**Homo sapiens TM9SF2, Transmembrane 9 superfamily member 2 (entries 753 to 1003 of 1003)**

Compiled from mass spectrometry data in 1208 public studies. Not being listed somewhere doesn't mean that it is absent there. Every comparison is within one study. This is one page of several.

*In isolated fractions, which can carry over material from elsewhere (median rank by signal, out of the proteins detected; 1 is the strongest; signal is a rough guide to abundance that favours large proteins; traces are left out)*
umbilical vein endothelial cells, mitochondria | rank 360 of 2900 (1 study)
LAPC-4 cells, extracellular vesicles | rank 510 of 5600 (1 study)
MRC-5 cells, membranes | rank 360 of 2800 (1 study)
MIHA cells, extracellular vesicles | rank 290 of 1800 (1 study)
P493-6 cells, membranes | rank 370 of 2700 (1 study)
myoblasts, membranes | rank 390 of 3000 (1 study)
fibroblasts, mitochondria-enriched membranes | rank 410 of 3100 (1 study)
K562 cells, lysosomes | rank 480 of 3700 (1 study)
N/TERT keratinocytes, cell surface | rank 420 of 2800 (1 study)
Huh7 cells, cytoplasm | rank 610 of 5700 (1 study)
HEK293T cells, extracellular vesicles | rank 400 of 2300 (4 studies, 32 to 780)
U2OS cells, mitochondria-enriched membranes | rank 540 of 3900 (1 study)
HEK293T cells, SEC61b-positive ER membrane vesicles | rank 370 of 1700 (1 study)
HCT116 cells, mitochondria | rank 480 of 2700 (1 study)
HEK293T cells, REEP5-positive ER membrane vesicles | rank 560 of 3700 (1 study)
NCCIT cells, membranes | rank 560 of 3400 (1 study)
MDA-MB-231 cells, extracellular vesicles | rank 380 of 1600 (2 studies, 200 to 560)
16HBE14o- cells, microvesicles | rank 610 of 3800 (1 study)
virions (Zaire ebolavirus with Homo sapiens) | rank 570 of 3300 (1 study)
HCT116 cells, cytoplasm | rank 530 of 2700 (1 study)
HEK293 cells, mitochondria | rank 750 of 5200 (4 studies, 430 to 940)
ascites, extracellular vesicles | rank 580 of 2900 (1 study)
IMR-90 cells, soluble fraction | rank 910 of 7100 (1 study)
adipocytes, mitochondria | rank 490 of 2000 (1 study)
MOLM-14 cells, extracellular vesicles | rank 600 of 2800 (1 study)
lung adenocarcinoma cell lines, membranes | rank 530 of 2200 (1 study)
HCT116 cells, nucleus | rank 800 of 4700 (1 study)
engineered vascular tissue, soluble extract | rank 1100 of 8100 (1 study)
SH-SY5Y cells, extracellular neuromelanin-like granules | rank 520 of 1900 (1 study)
U2OS cells, mitochondrial membranes | rank 730 of 3600 (1 study)
foreskin fibroblasts, cytoplasm | rank 940 of 5900 (1 study)
ARPE-19 cells, extracellular vesicles | rank 510 of 1700 (1 study)
skin, amyloid fibril extract | rank 530 of 1900 (1 study)
umbilical vein endothelial cells, mitochondria (Homo sapiens with Acinetobacter baumannii) | rank 630 of 2600 (1 study)
plasma cells, cell surface | rank 740 of 3500 (1 study)
Ewing sarcoma xenograft tumors, plasma membrane (Homo sapiens with Mus musculus) | rank 550 of 1800 (1 study)
appendix, lysosome-enriched fraction | rank 610 of 2100 (1 study)
glomerulus, cellular fraction | rank 630 of 2300 (1 study)
U2OS cells, mitochondria | rank 610 of 2100 (1 study)
engineered vascular tissue, ECM-enriched extract (guanidine) | rank 1200 of 7800 (1 study)
SH-SY5Y cells, mitochondria | rank 750 of 3000 (1 study)
fibroblasts, organelles (Homo sapiens with Murine respirovirus) | rank 1200 of 6700 (1 study)
HEK293T cells, mitochondria | rank 780 of 2900 (1 study)
fibroblasts, organelles | rank 1200 of 6700 (1 study)
HEK293 cells, soluble fraction | rank 1000 of 4200 (1 study)
retinal pigment epithelium, mitochondria-enriched fraction | rank 1000 of 4100 (1 study)
K562 cells, lysosomal insoluble fraction | rank 970 of 3600 (1 study)
cerebral cortex, microvessels | rank 1300 of 6100 (1 study)
IMR-90 cells, insoluble fraction | rank 1500 of 7300 (1 study)
vascular smooth muscle cells, extracellular vesicles | rank 1100 of 3900 (1 study)
RPE1 cells, chromatin | rank 1200 of 4600 (1 study)
16HBE14o- cells, microvesicles (Homo sapiens with Mycobacteroides abscessus) | rank 1200 of 4500 (1 study)
liver, microsomes | rank 1100 of 3800 (1 study)
HEK293T cells, microsomes | rank 1500 of 6400 (1 study)
kidney organoids, cellular fraction | rank 1200 of 4100 (1 study)
iPSC-derived cardiac fibroblast matrix, decellularized extracellular matrix | rank 1600 of 5700 (1 study)

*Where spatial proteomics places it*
Golgi apparatus | MRC-5 cells, fibroblasts, iNeurons, CFBE41o- cells
Golgi apparatus, including endosome and lysosome | HCC827 cells, MCF7 cells, NCI-H322 cells, U251 cells
golgi apparatus | liver, SGBS adipocytes, CFBE41o- cells

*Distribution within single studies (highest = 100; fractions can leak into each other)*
central nervous system cancer cell lines 100, thyroid cancer cells 89, breast cancer cell lines 83, stomach cancer cell lines 83, down to haematopoietic and lymphoid cancer cell lines 31
SK-BR-3 cells 100, BT-549 cells 95, HCC1187 cells 78, HCC1937 cells 69, down to HCC1569 cells 50
HCC1419 cells 100, T47D cells 94, MDA-MB-157 cells 76, HCC38 cells 75, down to SUM149PT cells 55
A-498 cells 100, Caki-1 cells 75, Caki-2 cells 64, ACHN cells 59, down to ECRF24 cells 27
EBV B lymphoblastoid cells cell surface 100, RS4;11 cells cell surface 46, TOM-1 cells cell surface 32, REH cells cell surface 24, down to BEL-1 cells cell surface 13
Mono-Mac-6 cells 100, HL-60 cells 97, MM6 cells 83, PL-21 cells 81, down to HEL92.1.7 cells 18
SK-MEL-3 cells 100, G-361 cells 63, SH-4 cells 59, RPMI-7951 cells 58, down to A375 cells 29
embryonic stem cells 100, foreskin fibroblasts 79, 2102Ep cells 28
MKN cells 100, NUGC cells 62, HFE cells 27
stromal vascular fraction 100, white adipose tissue 45, adipocytes 21
RPE1 cells 100, HCT116 cells 82, U2OS cells 51, HEK293T cells 42
PLC/PRF/5 cells 100, HuH-6 cells 65, Huh7 cells 48, Hep3B cells 44, down to HLE cells 7
LPS141 cells 100, A431 cells 45, NCI-H1975 cells 42, MCF7 cells 41, down to K562 cells 9
HPAC cells 100, Panc 10.05 cells 75, AsPC-1 cells 50, SW1990 cells 45, down to MIA PaCa-2 cells 30
PLC/PRF/5 cells 100, Huh-6 cells 65, Huh7 cells 48, Hep3B cells 44, down to HLE cells 7
astrocytes 100, GIN28 cells 100, GIN8 cells 54, GIN31 cells 39
OVSAHO cells 100, SK-OV-3 cells 84, CaOV3 cells 79, IGROV1 cells 77, down to ES-2 cells 40
fractions of DiFi cells: heavy extracellular vesicles 100, extracellular vesicles 40, non-vesicular fraction 15
NOMO-1 cells 100, MOLM-16 cells 46, K562 cells 39
BT-549 cells 100, MCF10A cells 76, MDA-MB-231 cells 48
fractions of HEK293T cells: REEP5-positive ER membrane vesicles 100, microsomes 38, whole 12
fractions of HEK293T cells: SEC61b-positive ER membrane vesicles 100, microsomes 92, whole 33
fractions of MDA-MB-231 cells: motile vesicles 100, blebbisomes 60, large extracellular vesicles 58, small extracellular vesicles 34

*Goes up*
NS1 G184R vs NS1 G184 virus (dsRNA-binding mutant, F103/M106 background), in human A549 cells: 2.3× (n=6)
PRDX6 knockdown vs control siRNA, in human A549 lung carcinoma cells: 1.6× (n=3)
EBV infection (14 days) vs uninfected, in primary B cells isolated from human peripheral blood and cultured: 1.4× (n=3)
adipogenic differentiation (14 days) vs undifferentiated, in human bone marrow-derived mesenchymal stromal cells expanded in culture: 1.7× (n=5)
triple-negative breast tumor vs matched adjacent non-tumor tissue, in surgically resected breast tissue from patients with triple-negative breast cancer: 2× (n=9)
96 h after BCR stimulation vs before stimulation, in primary chronic lymphocytic leukemia B cells from peripheral blood of patients, cultured ex vivo: 1.9× (n=6)
1% O2 vs 20% O2 for 7 days, in primary human coronary artery endothelial cells cultured for 7 days: 1.5× (n=5)
cortical organoids (IDMA medium) vs undifferentiated iPSCs, in 10-week cortical organoids differentiated from human induced pluripotent stem cells vs human induced pluripotent stem cells (UCLiOO017-A-1 line): 1.6× (n=3)
FBL knockdown vs scrambled control, 96 h, in cultured human cells: 1.3× (n=3)
STM METTL3 inhibitor vs DMSO, in cultured human cells: 1.4× (n=4)
toxic epidermal necrolysis vs healthy skin, in pan-cytokeratin-positive keratinocytes laser-microdissected from FFPE skin biopsies of people: 1.9× (n=5)
Barrett's esophagus vs normal esophagus, in esophageal biopsies from humans: 3.2× (n=5)
chloroquine vs untreated, both DDI2 knockout, in human Hap1 cells: 1.5× (n=2)
TSPAN3 overexpression vs CD63 overexpression, in extracellular vesicles from human HEK-293T cells: 1.7× (n=3)
MG132 vs DMSO in complete medium, in human HEK293T cells: 2.8× (n=4)
MG132 vs DMSO in cysteine-free medium, in human HEK293T cells: 2× (n=4)
LYSET knockout vs wild type, in lysosomes purified from human HEK293T cells: 4.6× (n=3)
vaccinia virus infection (18 h) vs mock, in human HFFF-TERT fibroblasts, cell-surface glycoprotein enrichment: 3.1× (n=2)
venetoclax-azacitidine resistant subline vs parental, in human HL-60 acute myeloid leukemia cells: 1.5× (n=4)
PSTK knockout vs wild type, in human HT-1080 cells: 1.5× (n=5)
induced hepatocytes vs iPSCs, both control, in induced hepatocytes differentiated from human iPSCs in culture vs human induced pluripotent stem cells: 1.5× (n=5)
ATG12 knockout vs wild type, in day-12 induced neurons derived from human H9 embryonic stem cells: 1.3× (n=4)
ATG12 knockout vs wild type, in human H9 embryonic stem cell-derived induced neurons at day 20 of differentiation: 1.7× (n=4)
day 17 of differentiation vs day 0, in human induced pluripotent stem cells differentiated into keratinocytes in culture: 1.7× (n=5)
day 11 of differentiation vs day 0 iPSCs, in human Ff-I01 iPSCs differentiated into hepatocyte-like cells in 2D culture: 1.8× (n=3)
day 13 of differentiation vs day 0 iPSCs, in human Ff-I01 iPSCs differentiated into hepatocyte-like cells in 2D culture: 2.9× (n=3)
day 17 of differentiation vs day 0 iPSCs, in human Ff-I01 iPSCs differentiated into hepatocyte-like cells in 2D culture: 5.7× (n=2)
day 21 of differentiation vs day 0 iPSCs, in human Ff-I01 iPSCs differentiated into hepatocyte-like cells in 2D culture: 3.6× (n=3)
basal-out suspension culture vs Matrigel culture, both in differentiation medium for 6 days, in human jejunal enteroids derived from adult stem cells: 2.1× (n=4)
ATP6V1E1 knockdown vs non-targeting control, in lysosomes isolated by Lyso-IP from human K562 CRISPRi cells (total lysosomal extract): 2.2× (n=3)
hepatocellular carcinoma tumor vs adjacent non-tumor tissue, in liver tissue from patients with hepatocellular carcinoma: 1.7× (n=124)
hepatocellular carcinoma tumor vs adjacent non-tumorous liver, in immune cell-depleted cell pellets (tumor, hepatocyte and stromal cells) from liver tissue of patients with hepatocellular carcinoma: 1.6× (n=29)
severe alcohol-related hepatitis vs healthy liver, in RIPA-soluble protein fraction of human liver tissue: 1.5× (n=11)
severe alcohol-related hepatitis vs healthy liver, in RIPA-insoluble protein fraction of human liver tissue: 3.6× (n=11)
10 nM R1881 vs ethanol vehicle, in human LNCaP cells grown in charcoal-stripped serum medium: 1.6× (n=3)
CL1-5 cell line vs CL1-0 cell line, in membrane proteins from human lung adenocarcinoma cell lines: 1.9× (n=3)
fibrotic honeycomb airways vs non-fibrotic control airways, in airway cells laser-microdissected from human lung tissue sections: 2× (n=6)
fibrotic honeycomb airways vs fibrotic uninvolved airways, in airway cells laser-microdissected from human lung tissue sections: 1.7× (n=10)
TGF-β1 (10 days) vs untreated, in human MCF10A cells: 1.3× (n=2)
STARD7 shRNA knockdown vs control shRNA, in human MCF7 breast cancer cells: 1.7× (n=3)
palbociclib (7 days) vs DMSO, in serum-containing medium, in human MDA-MB-231 breast cancer cells: 1.5× (n=2)
palbociclib (7 days) vs DMSO, in serum-free culture medium of human MDA-MB-231 breast cancer cells: 1.4× (n=3)
radioresistant OE33R vs parental radiosensitive OE33P, in human OE33 oesophageal adenocarcinoma cells: 1.6× (n=4)
doxycycline-induced CDS2 knockout vs DMSO vehicle, in human OMM2.5 uveal melanoma cells expressing Cas9 with a doxycycline-inducible CDS2 sgRNA: 1.4× (n=3)
JWJ-01-306 (5 days) vs DMSO, in human pancreatic ductal adenocarcinoma cells: 1.6× (n=3)
sotorasib plus JWJ-01-306 vs sotorasib alone (5 days), in human pancreatic ductal adenocarcinoma cells: 1.5× (n=3)
day 59 duct-like organoids vs day 13 pancreatic progenitors, in pancreatic cells differentiated in vitro from human embryonic stem cell line HUES8: 1.4× (n=3)
retinoic acid (7 days) vs vehicle, in human SH-SY5Y neuroblastoma cells: 2× (n=3)
retinoic acid in 10% FBS for 6 days vs undifferentiated, in human SH-SY5Y neuroblastoma cells: 1.8× (n=3)
2 days after wounding vs 1 day after wounding, in full-thickness skin biopsies from leg wounds of healthy older adults: 2.4× (n=14)
7 days after wounding vs 1 day after wounding, in full-thickness skin biopsies from leg wounds of healthy older adults: 1.8× (n=14)
FB23-2 (8 µM, 24 h) vs DMSO, in patient-derived SU-DIPGXIII diffuse midline glioma cells: 1.5× (n=3)
MZ1-resistant vs parental, in human SUM159 breast cancer cells: 1.5× (n=4)
oxaliplatin vs untreated, both with OGT knockdown, in human SW620 colorectal cancer cells: 3.7× (n=3)
chronic vs acute stimulation at day 6, in in vitro stimulated primary human T cells: 2.1× (n=3)
chronic vs acute stimulation at day 8, in in vitro stimulated primary human T cells: 1.6× (n=3)
1 nM R1881 for 28 h vs DMSO, in human VCaP prostate cancer cells after 2 days in hormone-deprived medium: 1.7× (n=3)

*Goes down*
4 Gy ionizing radiation vs unirradiated, both PRDX6 knockdown, in human A549 lung carcinoma cells: 2.1× (n=3)
PRDX6 knockdown vs control siRNA, both with 4 Gy ionizing radiation, in human A549 lung carcinoma cells: 1.7× (n=3)
TGS1 knockdown vs control shRNA, in human acute myeloid leukaemia cells: 1.5× (n=3)
24 h after induction vs uninduced, both DMSO vehicle, in chromatin fraction of human BLaER1 cells: 2.1× (n=3)
RS-35d (20 µM, 24 h) vs DMSO vehicle, in human BxPC-3 pancreatic ductal adenocarcinoma cells: 7.4× (n=3)
Plasmax vs DMEM culture medium, in human CRL-1620 brain cancer cells: 1.9× (n=3)
Toxoplasma gondii infection vs uninfected, in cultured human cells: 1.6× (n=6)
1 uM niclosamide vs DMSO, in human foreskin fibroblasts (HFF): 3.1× (n=3, technical repeats)
TM9SF2 knockdown vs non-targeting shRNA control, in human H460 lung cancer cells: 7.4× (n=3)
hypoxia (1% O2, 1 week) vs normoxia (21% O2), in human HEK293 wild-type cells: 1.6× (n=3)
HNF4A DNA-binding domain deletion vs wild type, at day 9, in hepatic progenitor cells (day 9 of differentiation) derived from human embryonic stem cells: 2.4× (n=4)
HNF4A DNA-binding domain deletion vs wild type, at day 16, in immature hepatocytes (day 16 of differentiation) derived from human embryonic stem cells: 1.7× (n=4)
day 4 vs day 0 of neuronal differentiation, in H9 human embryonic stem cells differentiating into induced neurons by NGN2 induction: 1.9× (n=2)
day 6 vs day 0 of neuronal differentiation, in H9 human embryonic stem cells differentiating into induced neurons by NGN2 induction: 2.2× (n=2)
day 8 vs day 0 of neuronal differentiation, in H9 human embryonic stem cells differentiating into induced neurons by NGN2 induction: 2.4× (n=2)
day 10 vs day 0 of neuronal differentiation, in H9 human embryonic stem cells differentiating into induced neurons by NGN2 induction: 1.9× (n=2)
day 12 vs day 0 of neuronal differentiation, in H9 human embryonic stem cells differentiating into induced neurons by NGN2 induction: 2.1× (n=2)
IFNγ plus LPS (48 h) vs untreated, in macrophages differentiated from human induced pluripotent stem cells: 2.2× (n=3)
IFNγ plus LPS vs IL-4 (48 h), in macrophages differentiated from human induced pluripotent stem cells: 2.7× (n=3)
day 5 vs day 3 of doxycycline-induced NGN3 differentiation, in human NGN3-inducible iPSC-derived neurons (NGN3m line) differentiated in culture: 2× (n=3)
chronic BRAF-inhibitor resistant vs parental, both DMSO-treated, in human K029A melanoma cells: 1.6× (n=3)
day 34 vs day 22 of differentiation, in kidney organoids differentiated from human induced pluripotent stem cells: 1.7× (n=3)
differentiation day 1 (24 h) vs proliferating myoblasts (day -1), in immortalized human KM155C25 skeletal muscle satellite cells: 1.3× (n=3)
long-term estrogen-deprived (LTED) vs parental, both serum-starved and unstimulated, in human MCF7 breast cancer cells: 1.6× (n=3)
MDA-MB-231 triple-negative breast cancer cells vs non-tumorigenic MCF-10A cells, in human MDA-MB-231 breast cancer cells vs human MCF-10A breast epithelial cells: 1.6× (n=9)
100 nM crenolanib vs DMSO control, in extracellular vesicles secreted by human MOLM-14 acute myeloid leukemia cells: 1.7× (n=3)
10 nM crenolanib plus 50 nM HPI-1 vs DMSO control, in extracellular vesicles secreted by human MOLM-14 acute myeloid leukemia cells: 1.6× (n=3)
day 21 neural stem cells vs day 0 iPSCs, in 3D neural stem cell spheroids derived from human SBAD2 iPSCs by neural induction vs human SBAD2 induced pluripotent stem cells: 1.5× (n=5)
acinar cell carcinoma vs normal, in formalin-fixed paraffin-embedded pancreas tissue from people: 2× (n=9)
pancreatoblastoma vs normal, in formalin-fixed paraffin-embedded pancreas tissue from people: 4× (n=9)
pancreatic ductal adenocarcinoma vs normal, in formalin-fixed paraffin-embedded pancreas tissue from people: 2.3× (n=9)
pancreatoblastoma vs acinar cell carcinoma, in formalin-fixed paraffin-embedded pancreas tissue from people: 1.9× (n=10)
5 uM brequinar (7 days) vs DMSO, in human PaTu-8902 pancreatic cancer cells: 1.3× (n=3)
periprosthetic joint infection vs non-infectious arthroplasty failure, in sonicate fluid from arthroplasty components removed at revision surgery from people: 1.7× (n=24)
4 days vs 0 min of differentiation, in human pluripotent stem cells differentiating into cerebral organoids: 1.3× (n=4)
MVA infection with cytosine arabinoside (12 h) vs mock-infected (12 h), in PMA-differentiated human THP-1 macrophages: 1.3× (n=2)
OPE mixture 1:20,000 vs vehicle, in human THP-1 macrophages: 1.3× (n=3)

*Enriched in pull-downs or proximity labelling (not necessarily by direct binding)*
HA-ATL3 pull-down vs HA tag alone, mock-infected, in anti-HA pull-downs from human A549 cells constitutively expressing HA-tagged proteins: quantified only in ATL3 mock (n=4)
HA-SARS-CoV NSP6 pull-down vs control pull-down, in anti-HA pull-downs from human A549 cells expressing HA-tagged viral proteins: quantified only in SARS NSP6 (n=4)
HA-SARS-CoV-2 NSP6 pull-down vs control pull-down, in anti-HA pull-downs from human A549 cells expressing HA-tagged viral proteins: quantified only in SARS2 NSP6 (n=4)
RP11-433J24.5 microprotein pull-down vs FLAG control, in anti-FLAG pull-downs from human cells expressing FLAG-tagged constructs: quantified only in RP11-433J24.5 bait (n=3)
x-alk-IAA probe with UV vs DMSO vehicle, in neutravidin pull-downs of clicked probe-labeled proteins from human epithelial cancer cells: 6.5× (n=4)
x-alk-IAA probe with UV vs without UV, in neutravidin pull-downs of clicked probe-labeled proteins from human epithelial cancer cells: 3.9× (n=4)
x-alk-TA probe with UV vs without UV, in neutravidin pull-downs of clicked probe-labeled proteins from human epithelial cancer cells: 5.7× (n=4)
CD47 pull-down vs control vector, in anti-HA pull-downs from human glioblastoma cells: 5× (n=3)
HA lysosome IP vs FLAG control IP, both DMSO-treated, in lysosome immunoprecipitates (LysoIP, HA-tagged) from patient-derived glioblastoma stem-like cells vs FLAG-tag control immunoprecipitates from patient-derived glioblastoma stem-like cells: 6.1× (n=4)
HA lysosome IP vs FLAG control IP, both mepazine-treated, in lysosome immunoprecipitates (LysoIP, HA-tagged) from patient-derived glioblastoma stem-like cells vs FLAG-tag control immunoprecipitates from patient-derived glioblastoma stem-like cells: 6.5× (n=4)
wild-type envelope pull-down vs control pull-down, in anti-FLAG pull-downs from human HaCaT keratinocytes expressing FLAG-tagged dengue virus envelope protein: 4.1× (n=3)
E273T envelope pull-down vs control pull-down, in anti-FLAG pull-downs from human HaCaT keratinocytes expressing FLAG-tagged dengue virus envelope protein: 5.7× (n=3)
wild-type Sec61b pull-down vs control pull-down, in Sec61b pull-downs from human HEK293 cells: quantified only in Sec61b WT (n=2)
wild-type Sec61b pull-down with ER stress-inducing drug vs control pull-down, in Sec61b pull-downs from human HEK293 cells: quantified only in Sec61b WT + drug (n=2)
wild-type GCase pull-down vs empty vector control, in anti-FLAG pull-downs from human Flp-In T-REx HEK293 cells inducibly expressing V5-FLAG-tagged GCase or empty vector: 3.3× (n=2)
FLAG-RhoA induced with doxycycline vs no doxycycline, in anti-FLAG pull-downs from human HEK293 cells stably expressing Gαq with doxycycline-inducible FLAG-RhoA: 2.5× (n=3)
Ap3A photoaffinity probe with UV vs without UV, in streptavidin pull-downs from human HEK293T cell lysate: quantified only in Ap3A probe (n=3)
TMEM192-3xHA vs TMEM192-2xFLAG IP, in parental cells, in lysosome immunoprecipitations from human 293T cells expressing tagged TMEM192: 4.6× (n=4)
TMEM192-3xHA vs TMEM192-2xFLAG IP, in TECPR2 mutant cells, in lysosome immunoprecipitations from human 293T cells expressing tagged TMEM192: 4.3× (n=4)
ARL6IP1 homodimer (V1-ARL6IP1/V2-ARL6IP1) pull-down vs Venus control, in GFP-Trap pull-downs from human HEK293T cells transiently expressing split-Venus constructs: 18× (n=3)
ARL6IP1-FAM134B heterodimer (V1-ARL6IP1/V2-FAM134B) pull-down vs Venus control, in GFP-Trap pull-downs from human HEK293T cells transiently expressing split-Venus constructs: 42× (n=3)
FAM134C homodimer pull-down vs Venus fragments alone, in anti-GFP pull-downs from human HEK293T cells transiently expressing split-Venus fragments: quantified only in FAM134C homodimer (n=3)
FAM134B BiCAP pull-down vs control vector pull-down, in anti-GFP BiCAP pull-downs from human HEK293T cells co-expressing V1 and V2 constructs: 15× (n=3)
FAM134B BiCAP pull-down vs control vector pull-down, both with Torin 1, in anti-GFP BiCAP pull-downs from human HEK293T cells co-expressing V1 and V2 constructs: 16× (n=3)
SFB-FAM134B pull-down vs SFB-empty pull-down, both with non-targeting siRNA, in pull-downs of SFB-tagged proteins from human HEK293T cells: 4× (n=3)
GPER1-APEX2 proximity labelling vs APEX2-NES control, in streptavidin pull-downs of biotinylated proteins from human HEK293T cells transiently expressing APEX2 fusion proteins: 4.5× (n=3)
GPER1-APEX2 with estradiol vs APEX2-NES control, in streptavidin pull-downs of biotinylated proteins from human HEK293T cells transiently expressing APEX2 fusion proteins: 4.6× (n=3)
PRICKLE2 miniTurboID vs miniTurboID alone, in streptavidin pull-downs of biotinylated proteins from human HEK293 T-REx cells expressing miniTurboID-V5: 4.2× (n=5)
PRICKLE3 miniTurboID vs miniTurboID alone, in streptavidin pull-downs of biotinylated proteins from human HEK293 T-REx cells expressing miniTurboID-V5: 4.2× (n=5)
wild-type envelope pull-down vs control pull-down, in anti-FLAG pull-downs from human Huh7 cells expressing FLAG-tagged dengue virus envelope protein: 12× (n=3)
E273T envelope pull-down vs control pull-down, in anti-FLAG pull-downs from human Huh7 cells expressing FLAG-tagged dengue virus envelope protein: 10× (n=3)
mEGFP-SEC22B pull-down vs mEGFP alone pull-down, in GFP-Trap pull-downs from lentivirally transduced human HUVECs: quantified only in SEC22B-GFP (n=3)
GFP-TSPN6 pull-down vs GFP alone, in anti-GFP pull-downs from human MCF-7 cells overexpressing GFP-tagged proteins vs anti-GFP pull-downs from human MCF-7 cells overexpressing GFP: 4.1× (n=4)
Flag-UBL3 pull-down vs Flag empty vector, in anti-FLAG pull-downs from human MDA-MB-231 cells: 18× (n=3)
Flag-UBL3 pull-down vs Flag-UBL3 C113/114A mutant pull-down, in anti-FLAG pull-downs from human MDA-MB-231 cells: 12× (n=3)
TLR7 probe vs IgG control, in streptavidin pull-downs of cell-surface proximity-labelled human MEL562 melanoma cells: 6.6× (n=3)
probe 1 vs Navtemadlin alone without probe, in streptavidin-enriched proteins from human SJSA-1 cells photo-crosslinked with clickable probes: 2.7× (n=4)
probe 2 vs Navtemadlin alone without probe, in streptavidin-enriched proteins from human SJSA-1 cells photo-crosslinked with clickable probes: 4.5× (n=4)
OB-b3 probe (1 µM) vs null probe (20 µM), in biotin-azide Neutravidin pull-downs of photo-crosslinked probe-labelled proteins from human SJSA-1 cells: 2.8× (n=4)
OP-1 probe (10 µM) vs null probe (20 µM), in biotin-azide Neutravidin pull-downs of photo-crosslinked probe-labelled proteins from human SJSA-1 cells: 4.7× (n=4)
PP-2 probe (5 µM) vs null probe (20 µM), in biotin-azide Neutravidin pull-downs of photo-crosslinked probe-labelled proteins from human SJSA-1 cells: 5.7× (n=4)
OB-b3 probe vs parent compound OB-b alone, in streptavidin-type (NeutrAvidin) enrichment of probe-labelled proteins from human SJSA-1 cells: quantified only in probe (n=4)
probe PP-2 vs parent compound without probe, in biotin-neutravidin enrichments of photo-crosslinked, clicked proteins from human SJSA-1 osteosarcoma cells: 2.3× (n=4)
GFP-FAM134B pull-down vs GFP alone, in anti-GFP pull-downs from human U2OS cells: 4.6× (n=3)
Cav-1 pull-down vs IgG isotype control pull-down, in anti-Cav-1 pull-downs from human XG-21 myeloma cells vs anti-IgG isotype control pull-downs from human XG-21 myeloma cells: quantified only in Cav-1 IP (n=5)

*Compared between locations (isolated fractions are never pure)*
embryonal carcinoma cells vs foreskin fibroblasts, in Homo sapiens: 2.6× lower (n=3)
adipocyte-fraction EVs vs stromal vascular fraction EVs, in Homo sapiens extracellular vesicles: 3.4× higher (n=11)
primary adipocytes vs stromal vascular fraction, in Homo sapiens: 4.1× lower (n=7)
density fraction 7 (mitochondria-enriched EVs) vs fraction 4 (endo-lysosomal-enriched EVs), in extracellular vesicles isolated by density gradient from postmortem brain tissue of individuals with Alzheimer's disease: 2.2× lower (n=8)
membrane/organelle fraction vs cytosol, resting cells, in Homo sapiens CD4+ T cells: 5.7× higher (n=3)
isolated cerebral vessels vs bulk cortical tissue, in cortical brain tissue of healthy adult humans: 8.5× higher (n=4)
exomeres vs extracellular vesicle pellet, 2D culture, in conditioned medium of human DiFi colorectal cancer cells: quantified only in EV pellet 2D (n=3)
supermeres vs extracellular vesicle pellet, 2D culture, in conditioned medium of human DiFi colorectal cancer cells: quantified only in EV pellet 2D (n=3)
heavy EVs vs small EVs, in conditioned medium of human DiFi colorectal cancer cells grown in a 3D hollow-fiber bioreactor: 4.3× higher (n=4)
non-vesicular fraction vs small EVs, in conditioned medium of human DiFi colorectal cancer cells grown in a 3D hollow-fiber bioreactor: 5.4× lower (n=4)
epithelium overlying fibroblastic foci vs IPF alveoli, in laser-capture microdissected formalin-fixed lung tissue from humans: 3.9× higher (n=11)
immortalized HCMEC/D3 cells vs primary HBMVEC, in Homo sapiens: 1.5× lower (n=3)
microsomes vs cell lysate, in human HEK293T cells expressing cleavable epitope-tagged REEP5: 3× higher (n=3)
microsomes vs cell lysate, in human HEK293T cells expressing cleavable epitope-tagged SEC61b: 2.6× higher (n=3)
hepatic stellate cells vs hepatocytes, in Homo sapiens: 2.1× lower (n=3)
HepG2 cells vs PH5CH hepatocytes, in Homo sapiens: 2× higher (n=3)
Huh-7 Lunet hepatoma cells vs HEK293 cells, in Homo sapiens: 1.6× higher (n=4)
hiPS cells vs HEK293 cells, both carrying inducible KRAB-dCas9, in Homo sapiens: 2.4× higher (n=3)
100,000 g pellet vs 10,000 g pellet, in extracellular vesicles from conditioned medium of human Jurkat cells: 2.2× higher (n=3)
KURAMOCHI vs OVSAHO cells, in Homo sapiens: 2× lower (n=6)
KURAMOCHI vs CAOV3 cells, in Homo sapiens: 1.7× lower (n=6)
liver sinusoidal endothelial cells vs hepatocytes, in Homo sapiens: 2.3× lower (n=3)
low-density vs normal-density neutrophils, both after surgery, in Homo sapiens: 14× higher (n=4)
MoVes vs small EVs, in extracellular vesicles from human MDA-MB-231 breast cancer cells: 3.1× higher (n=3)
hSYN1::dTomato+ neurons vs SOX2::EGFP+ progenitors at day 90, in Homo sapiens: 1.4× higher (n=3)
stroma vs tumor epithelium, in Homo sapiens: 4.4× lower (n=15)
RKO cells vs iPSCs, in Homo sapiens: 1.5× lower (n=3)
skull vs pelvis, in Homo sapiens: 1.5× lower (n=15)
large extracellular vesicles vs cell lysate, in human SW480 colorectal cancer cells: 3.1× higher (n=3)
whole adipose tissue vs stromal vascular fraction, in Homo sapiens: 2× lower (n=7)